Cetn1 Centrin-1, Mus musculus [P41209]

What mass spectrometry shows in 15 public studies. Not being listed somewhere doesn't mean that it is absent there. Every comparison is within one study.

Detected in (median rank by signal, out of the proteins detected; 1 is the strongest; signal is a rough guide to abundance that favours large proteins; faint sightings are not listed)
round spermatids	no. 1500 of 6100 (2 studies, 1300 to 1600)
testis	no. 1800 of 4800 (6 studies, 1200 to 3200)
MII oocytes	no. 3000 of 5200 (2 studies, 2900 to 3100)
late 1-cell embryo	no. 3300 of 5200 (2 studies, 2900 to 3700)
intestine	no. 4200 of 8000 (1 study)
lung	no. 4600 of 7900 (1 study)
striatum	no. 5400 of 7800 (1 study)
glomeruli	no. 6600 of 9700 (1 study)

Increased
early pachytene vs zygotene spermatocytes [sorted male germ cells from mouse testis]: 25× (n=3)

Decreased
4 weeks vs 1 week of age [kidney of C57BL/6J mice]: 2.7× (n=10)
NHWD870 (4 mg/kg, 3 weeks) vs untreated [testis of six-week-old male C57 mice]: 1.6× (n=3)